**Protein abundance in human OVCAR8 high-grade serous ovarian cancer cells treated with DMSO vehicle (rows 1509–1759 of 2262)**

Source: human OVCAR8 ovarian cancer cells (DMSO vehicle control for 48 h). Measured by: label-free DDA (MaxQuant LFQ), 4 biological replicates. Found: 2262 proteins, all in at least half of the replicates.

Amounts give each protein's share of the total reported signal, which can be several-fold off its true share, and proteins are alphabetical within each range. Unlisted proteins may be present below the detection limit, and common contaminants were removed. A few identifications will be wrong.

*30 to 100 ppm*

- ABCD3
- ACO1
- ACOX1
- ADAM9
- ADI1
- ADNP
- AFG3L2
- AK6
- AKAP8
- AP1B1
- AP3S1
- ARMC6
- BCAM
- BCAS2
- BLMH
- CAPZA2
- CAT
- CBX1
- CCAR1
- CCDC51
- CD109
- CLASP1
- CLPX
- COPG2
- COPS2
- COPS5
- CORO7
- COX5B
- COX6B1
- CRKL
- CSNK1A1
- CSPG4
- CSTF1
- CSTF3
- CUL1
- CUL3
- CUL4A
- CUL4B
- DCK
- DCTN4
- DCTPP1
- DDRGK1
- DDX27
- DDX42
- DDX56
- DHX16
- DNAAF5
- DNAJB6/DNAJB3
- DUSP3
- EDC4
- EIF1B
- EIF2B3
- ELAC2
- ELP1
- EMG1
- ENSA
- EPHX1
- EPS8L2
- EXOC4
- EXOSC1
- EXOSC6
- EXOSC8
- FLOT1
- GALNT2
- GCA
- GEMIN5
- GFUS
- GLYR1
- GNA13
- GUK1
- HDGFL2
- HMGN5
- HP1BP3
- HSDL2
- HTT
- IAH1
- INA
- INF2
- ISG15
- ITGAV
- IWS1
- KIF23
- KRI1
- LAMC1
- LARP7
- LRRC40
- LRRFIP1
- LY6K
- LYAR
- MACROH2A2
- MAGED2
- MARCKSL1
- MCCC2
- MDC1
- MED17/C11orf54
- MEMO1
- MFAP1
- MGST3
- MOV10
- MRC2
- MRE11
- MRPL45
- MRPS18B
- MRPS35
- MRPS9
- MTDH
- MTHFD1L
- MTHFD2
- MTX1
- MVP
- MYO1B
- MYO1E
- NAE1
- NAGK
- NAPG
- NCKAP1
- NDUFA10
- NDUFA13
- NDUFA7
- NDUFA9
- NECAP2
- NELFE
- NFKB2
- NIF3L1
- NOL9
- NOMO2/NOMO3/NOMO1
- NPLOC4
- NRDC
- NSDHL
- NUFIP2
- NUP35
- NUP37
- NUP50
- NUP85
- NUP88
- OCIAD1
- OGA
- OGDH
- OGT
- OPTN
- OSBP
- OSBPL9
- OXCT1
- P4HA2
- PARVA
- PDCL3
- PDE12
- PDLIM5
- PDP1
- PDS5A
- PDS5B
- PEPD
- PIP4K2C
- PLBD2
- PLS1
- PLXNB2
- PML
- PMPCB
- POLDIP3
- POLR1C
- PPM1B
- PRKCA
- PRPF4
- PRPSAP1
- PRRC2A
- PRXL2A
- PTCD3
- PUM1
- PYCR3
- PYM1
- RAB11FIP1
- RAB32
- RABGAP1
- RACGAP1
- RBM15
- RBM22
- RFC1
- RIC8A
- RNF114
- RO60
- RPF2
- RPS6KA1
- RRM2
- RUFY1
- S100A13
- SAFB2
- SAMM50
- SAP30BP
- SARS2
- SART1
- SDC2
- SEC24D
- SEC63
- SELENOF
- SEPHS1
- SF3B6
- SGPL1
- SH3GLB1
- SLC7A5
- SMAP1
- SMARCA4
- SMARCD1
- SNRPB2
- SNRPG/SNRPGP15
- SORBS3
- SPIN1
- SPR
- STRN3
- SUCLG2
- SUPT5H
- TAP1
- TBL3
- THOP1
- THUMPD1
- TIGAR
- TJP1
- TJP2
- TM9SF1
- TM9SF3
- TP53BP1
- TRAM1
- TRIM27
- TRIO
- TRIP13
- TRIR
- TSG101
- TSR1
- TTLL12
- TWF1
- TXLNA
- TYMS
- U2SURP
- UBA5
- UBE2J1
- UBE2T
- UCHL5
- UFD1
- UHRF1
- UROD
- UTP20
- VPS25
- VPS4A
- VRK1
- WDR5
- XPOT
- YLPM1
- YME1L1
- YTHDF3
- ZC3H14
- ZFAND5
- ZFR